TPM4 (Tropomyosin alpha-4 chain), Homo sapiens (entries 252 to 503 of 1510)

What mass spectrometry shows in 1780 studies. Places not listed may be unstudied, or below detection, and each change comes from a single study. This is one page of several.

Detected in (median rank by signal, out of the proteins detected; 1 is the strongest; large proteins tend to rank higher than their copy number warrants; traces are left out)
- ileal surface epithelium  #68 of 1100 (1 study)
- iPSC-derived midbrain progenitor cells  #170 of 6700 (1 study)
- OVSAHO cells  #150 of 5000 (1 study)
- kidney endothelial cells  #190 of 8500 (1 study)
- lung fibroblasts on scaffold  #42 of 390 (1 study)
- MDA-MB-231 cells  #140 of 4100 (38 studies, middle half 78 to 360)
- TEX cells  #180 of 6800 (1 study)
- NCI-H838 cells  #120 of 3100 (1 study)
- glomeruli  #61 of 790 (5 studies, 22 to 75)
- C3A cells  #130 of 3400 (1 study)
- A431/CCKBR cells  #130 of 3500 (1 study)
- chorionic villus  #57 of 680 (1 study)
- lung microvascular endothelial cells  #150 of 4600 (1 study)
- jejunal enteroids  #180 of 6700 (1 study)
- frontal lobe  #120 of 3000 (1 study)
- colon goblet cells  #180 of 6800 (1 study)
- neuroepithelial stem cells  #130 of 3200 (1 study)
- Tig120 fibroblasts  #130 of 3500 (1 study)
- colon organoids  #130 of 3300 (3 studies, 120 to 710)
- low-grade serous ovarian carcinoma cell lines  #170 of 5500 (1 study)
- CD4+ T cells  #120 of 2700 (5 studies, 34 to 580)
- NCI-H1975 cells  #170 of 5500 (2 studies, 91 to 250)
- urinary bladder  #130 of 3100 (2 studies, 76 to 180)
- ABC-1 cells  #130 of 3300 (1 study)
- buccal epithelial cells  #49 of 440 (1 study)
- amnion  #110 of 2100 (1 study)
- RPE1 cells  #130 of 3000 (6 studies, 21 to 1000)
- dorsolateral prefrontal cortex  #130 of 2800 (1 study)
- GAMG cells  #200 of 7000 (2 studies, 180 to 220)
- TIG-3 cells  #190 of 6700 (1 study)
- skin-derived mast cells  #150 of 4100 (1 study)
- sonicate fluid  #100 of 1900 (2 studies, 95 to 110)
- subcutaneous adipose tissue  #130 of 3100 (4 studies, 130 to 160)
- SKOV3-IP1 cells  #190 of 6300 (1 study)
- paraganglioma  #140 of 3500 (1 study)
- vertebra  #180 of 5700 (1 study)
- cortical neurons  #110 of 2200 (1 study)
- conventional CD4+ T cells  #130 of 3000 (1 study)
- HK-2 cells  #160 of 4600 (2 studies, 80 to 250)
- A2780 cells  #190 of 6100 (4 studies, 39 to 360)
- trophoblast stem cells  #180 of 5200 (2 studies, 170 to 180)
- dermis  #120 of 2300 (3 studies, 17 to 120)
- olfactory mucosa  #140 of 3300 (1 study)
- tonsil  #150 of 3600 (2 studies, 69 to 230)
- lung airway cells  #96 of 1500 (1 study)
- urothelial tumor cells  #150 of 3700 (1 study)
- 3D intestinal model  #82 of 1100 (1 study)
- SK-N-SH cells (Homo sapiens with Severe acute respiratory syndrome coronavirus 2)  #170 of 4600 (1 study)
- PEO1 cells  #200 of 6300 (1 study)
- honeycomb cyst airway  #150 of 3500 (1 study)
- SCC-25 cells  #140 of 3300 (1 study)
- oral squamous cell carcinoma tissue  #100 of 1700 (1 study)
- pancreatic β-like cell spheroids  #120 of 2400 (1 study)
- CD34+ bone marrow cells  #170 of 4100 (1 study)
- Capan-2 cells  #130 of 2400 (3 studies, 120 to 130)
- Ewing sarcoma cells  #220 of 7300 (1 study)
- ECRF24 cells  #150 of 3300 (1 study)
- brainstem organoids  #150 of 3000 (1 study)
- Huh7 cells  #220 of 6500 (14 studies, middle half 110 to 450)
- ocular surface  #110 of 1600 (1 study)
- pancreatic neuroendocrine neoplasm  #220 of 7000 (1 study)
- skull  #170 of 4200 (2 studies, 150 to 200)
- CD3+ T cells  #150 of 3100 (1 study)
- bile duct  #140 of 2800 (2 studies, 67 to 220)
- teratoma  #160 of 3400 (1 study)
- HFF-1 cells (Homo sapiens with Human betaherpesvirus 5)  #190 of 5100 (1 study)
- Flp-In T-REx 293 cells  #250 of 8300 (1 study)
- tumor pericytes  #200 of 5600 (1 study)
- DLD-1 cells  #180 of 4200 (8 studies, middle half 120 to 220)
- MM.1S cells  #200 of 5400 (7 studies, 91 to 1100)
- SET-2 cells  #210 of 5900 (1 study)
- SW620 cells  #200 of 5000 (6 studies, 63 to 730)
- breast  #140 of 2600 (5 studies, 63 to 320)
- muscle-tendon tissue  #150 of 3000 (1 study)
- aortic valve  #180 of 3800 (1 study)
- epidermal keratinocytes  #150 of 2900 (3 studies, 81 to 1200)
- 143B cells  #190 of 4500 (1 study)
- thyroid  #130 of 1900 (3 studies, 16 to 1200)
- carotid atherosclerotic plaque  #160 of 3000 (2 studies)
- MCF7 cells  #190 of 4200 (34 studies, middle half 100 to 490)
- HCT-15 cells  #220 of 5900 (2 studies, 68 to 370)
- platelet-rich fibrin  #39 of 180 (1 study)
- BT40 cells  #200 of 4600 (1 study)
- olfactory neuroepithelial cells  #160 of 2900 (1 study)
- AC16 cells (Homo sapiens with Severe acute respiratory syndrome coronavirus 2)  #200 of 4400 (1 study)
- HEL cells  #220 of 5500 (1 study)
- prostate  #150 of 2500 (5 studies, 13 to 190)
- THP-1 macrophages  #170 of 3200 (11 studies, middle half 61 to 240)
- cerebral arteries  #62 of 430 (1 study)
- H460 cells  #210 of 4800 (2 studies, 98 to 320)
- iPSC-derived midbrain dopaminergic neurons  #250 of 6800 (2 studies, 97 to 400)
- OCI cells  #160 of 2900 (1 study)
- DAOY cells  #230 of 5900 (2 studies, 180 to 280)
- neuroblastoma cells  #120 of 1600 (3 studies, 110 to 160)
- Mast97 cells  #280 of 8700 (1 study)
- liver sinusoidal endothelial cells  #250 of 6800 (1 study)
- CHLA-266 cells  #160 of 2700 (1 study)
- germinal vesicle oocytes  #240 of 6000 (1 study)
- MEL202 R625G-DEG cells  #270 of 7900 (1 study)
- monocytes  #170 of 3000 (3 studies, 120 to 360)
- HT-29 cells  #270 of 7500 (5 studies, 180 to 1300)
- iPSC-derived cardioids  #210 of 4600 (1 study)
- UT-7 cells  #240 of 5900 (1 study)
- dental pulp  #93 of 870 (1 study)
- H9 embryonic stem cells  #210 of 4600 (1 study)
- MEG-01 cells  #270 of 7300 (2 studies, 210 to 330)
- KG-1 cells  #250 of 6000 (1 study)
- SK-MEL-2 cells  #260 of 6600 (1 study)
- tumor interstitial fluid  #120 of 1400 (2 studies, 110 to 130)
- AMO-1 cells  #200 of 3900 (2 studies, 190 to 210)
- H1792 cells  #170 of 2900 (1 study)
- HK-2 cells (Homo sapiens with Severe acute respiratory syndrome coronavirus 2)  #210 of 4300 (1 study)
- SUM159PT cells  #240 of 5600 (6 studies, 30 to 550)
- LS1034 cells  #290 of 7900 (1 study)
- granulosa cells  #200 of 4000 (4 studies, 73 to 360)
- SK-N-BE(2)-C cells  #220 of 4700 (1 study)
- carotid artery  #110 of 1200 (2 studies, 92 to 140)
- A549 cells (Homo sapiens with Influenza B virus)  #240 of 5300 (1 study)
- bone marrow  #200 of 3800 (2 studies, 52 to 350)
- trophectoderm stem cells  #180 of 3000 (1 study)
- colorectal tumor  #210 of 4000 (5 studies, 38 to 260)
- epidermis  #140 of 1900 (5 studies, 28 to 510)
- stratum corneum  #200 of 3500 (1 study)
- gastric tumor stroma  #130 of 1500 (1 study)
- MCF7-TR cells  #120 of 1300 (1 study)
- leukocytes  #98 of 880 (1 study)
- midbrain organoids  #220 of 4400 (2 studies, 140 to 300)
- temporal lobe  #200 of 3800 (1 study)
- colon submucosa/wall  #180 of 3000 (1 study)
- CCRF-CEM cells  #200 of 3600 (1 study)
- occipital cortex  #210 of 3800 (1 study)
- high-grade glioma  #200 of 3500 (2 studies, 97 to 300)
- SW1990 cells  #280 of 7000 (1 study)
- OE19 cells  #190 of 3200 (1 study)
- MRC-5 cells (Homo sapiens with Simian adenovirus Y25 with Severe acute respiratory syndrome coronavirus 2)  #260 of 5900 (1 study)
- iPSC-derived myoblasts  #260 of 5700 (1 study)
- A-498 cells  #250 of 5300 (2 studies, 240 to 260)
- CaOV3 cells  #240 of 5000 (1 study)
- articular chondrocytes  #210 of 4000 (2 studies, 27 to 400)
- uterine fluid  #170 of 2400 (1 study)
- gastric tumor tissue immune cells  #140 of 1600 (1 study)
- UM-UC-3 cells  #220 of 4100 (2 studies, 94 to 350)
- adipocytes  #210 of 3700 (2 studies, 170 to 250)
- gingival crevicular fluid  #100 of 880 (1 study)
- cerebellum  #210 of 3700 (5 studies, 170 to 430)
- arterial media  #90 of 670 (1 study)
- osteosarcoma cells  #290 of 7100 (1 study)
- glioma stem cells  #290 of 7000 (3 studies, 80 to 810)
- HMC3 cells  #310 of 8100 (2 studies, 180 to 440)
- prostate cancer cells  #290 of 7100 (3 studies, 260 to 560)
- jejunal mucosa  #280 of 6400 (1 study)
- NLF cells  #210 of 3600 (1 study)
- A549 cells  #270 of 6200 (32 studies, middle half 89 to 400)
- HPDE cells  #180 of 2500 (1 study)
- melanoma  #300 of 7300 (3 studies, 100 to 1100)
- SNU-423 cells  #290 of 6600 (1 study)
- Jurkat cells  #250 of 5000 (20 studies, middle half 160 to 350)
- RS4;11 cells  #270 of 5800 (1 study)
- THP-1 cells (Homo sapiens with Mycobacterium marinum)  #200 of 3100 (1 study)
- HFE cells  #150 of 1700 (1 study)
- induced pluripotent stem cells  #300 of 7000 (20 studies, middle half 200 to 610)
- iPSC-derived astrocytes  #300 of 6800 (4 studies, 290 to 440)
- MAST109 cells  #340 of 8700 (1 study)
- HCCLM3 cells  #280 of 5800 (1 study)
- lung adenocarcinoma cells  #270 of 5600 (3 studies, 260 to 940)
- NALM-6 cells  #330 of 8100 (1 study)
- visceral adipose tissue  #170 of 2300 (3 studies, 37 to 660)
- N/TERT keratinocytes  #250 of 4700 (1 study)
- peripheral blood leukemia cells  #280 of 5600 (3 studies, 230 to 340)
- iPSC-derived macrophages  #250 of 4500 (4 studies, 82 to 480)
- induced regulatory T cells  #220 of 3500 (1 study)
- RERF-LC-KJ cells  #210 of 3300 (1 study)
- MOLT-16 cells  #220 of 3400 (1 study)
- mural thrombus  #160 of 1700 (1 study)
- outer foreskin  #93 of 600 (1 study)
- P12-ICHIKAWA cells  #220 of 3300 (1 study)
- tear fluid and conjunctival cells  #130 of 1100 (1 study)
- T24 cells  #250 of 4400 (4 studies, 140 to 2200)
- aortic smooth muscle cells  #280 of 5300 (1 study)
- colon  #230 of 3500 (10 studies, middle half 140 to 520)
- parietal cortex  #240 of 3700 (1 study)
- A549 cells (Homo sapiens with Influenza A virus)  #360 of 8600 (3 studies, 84 to 500)
- OVCAR-8 cells  #250 of 4100 (2 studies, 120 to 380)
- HFFF-TERT fibroblasts (Homo sapiens with Human betaherpesvirus 5)  #330 of 7000 (2 studies, 190 to 460)
- breast lobules  #120 of 900 (1 study)
- inner foreskin  #95 of 580 (1 study)
- PSN1 cells  #370 of 8900 (1 study)
- KM12L4a cells  #300 of 5600 (1 study)
- BEAS-2B cells  #200 of 2500 (3 studies, 13 to 220)
- intrahepatic cholangiocarcinoma cell lines  #200 of 2700 (1 study)
- tumor-associated macrophages  #270 of 4700 (2 studies, 220 to 320)
- jaw bone  #54 of 190 (1 study)
- iPSC-derived podocytes  #230 of 3400 (1 study)
- bronchial epithelial cells  #240 of 3700 (3 studies, 180 to 1400)
- Caki-2 cells  #180 of 2100 (2 studies)
- neural progenitor cells  #300 of 5700 (5 studies, 26 to 780)
- DU145 cells  #320 of 6200 (2 studies, 28 to 610)
- small airway  #210 of 2600 (1 study)
- U251 cells  #300 of 5400 (3 studies, 29 to 400)
- EBC-1 cells  #290 of 5000 (2 studies, 190 to 380)
- OV231 cells  #340 of 7200 (1 study)
- HPAF-II cells  #210 of 2700 (3 studies, 37 to 460)
- BT-20 cells  #320 of 6000 (2 studies, 120 to 510)
- 3D intestinal model (Homo sapiens with Entamoeba histolytica)  #140 of 1200 (1 study)
- intestinal organoid monolayers (Homo sapiens with microbial community)  #320 of 6300 (1 study)
- iPSC-derived neurons  #330 of 6600 (5 studies, 300 to 1400)
- proximal tubular epithelial cells  #330 of 6400 (1 study)
- hCMEC/D3 cells  #300 of 5500 (2 studies, 170 to 440)
- SCC13 cells  #270 of 4400 (1 study)
- mammary epithelial and breast cancer cell lines  #270 of 4300 (1 study)
- tooth dentine  #45 of 120 (1 study)
- HFFF-TERT fibroblasts (Homo sapiens with human cytomegalovirus)  #320 of 5800 (1 study)
- KCNR cells  #390 of 8700 (1 study)
- LUHMES cells  #290 of 4700 (2 studies, 220 to 360)
- SCaBER cells  #310 of 5400 (1 study)
- medulla oblongata  #230 of 2900 (1 study)
- SNU-387 cells  #330 of 6300 (2 studies, 33 to 640)
- A375 cells  #320 of 5600 (16 studies, middle half 250 to 750)
- CHME3 cells  #260 of 3800 (1 study)
- gingiva  #160 of 1400 (1 study)
- NIH:OVCAR-3 cells  #300 of 4900 (1 study)
- TT cells  #380 of 8100 (1 study)
- A1847 cells  #280 of 4400 (1 study)
- NB1 cells  #390 of 8300 (2 studies, 160 to 630)
- 2-cell embryo  #340 of 6100 (1 study)
- acute myeloid leukemia cells  #280 of 4300 (1 study)
- ARPE-19 cells  #350 of 6600 (2 studies, 190 to 510)
- mobilized peripheral blood CD34+ cells  #400 of 8300 (1 study)
- articular cartilage  #270 of 3800 (2 studies, 230 to 310)
- SeAx cells  #260 of 3500 (1 study)
- ES-2 cells  #310 of 4800 (1 study)
- anterior lens capsule  #330 of 5500 (1 study)
- femoral artery  #270 of 3600 (1 study)
- chorionic villi  #150 of 1100 (2 studies, 87 to 220)
- A549 cells (Homo sapiens with Human adenovirus C serotype 5)  #340 of 5600 (1 study)
- embryoid bodies  #380 of 7200 (1 study)
- middle temporal gyrus  #260 of 3200 (1 study)
- urothelial tumoroids  #280 of 3800 (1 study)
- esophagus  #310 of 4600 (4 studies, 42 to 720)
- MOLT-4 cells  #340 of 5600 (2 studies, 280 to 400)
- HEK293T cells (Homo sapiens with Human immunodeficiency virus 2)  #130 of 820 (1 study)
- OMM2.5 cells  #260 of 3400 (1 study)
- Hs 578T cells  #340 of 5600 (2 studies, 240 to 450)
- SD-1 cells  #350 of 5700 (1 study)
- stem cell-derived cerebral organoids  #340 of 5600 (1 study)
- A549 cells (Homo sapiens with Severe acute respiratory syndrome coronavirus 2)  #300 of 4100 (4 studies, 210 to 840)
- LM3 cells  #340 of 5300 (1 study)
- peripheral blood AML blasts  #350 of 5500 (1 study)
- NB4 cells  #370 of 6000 (1 study)
- Panc-1 cells  #350 of 5300 (7 studies, 120 to 800)
- pelvis  #350 of 5400 (1 study)
- epidermis of skin equivalent  #290 of 3700 (1 study)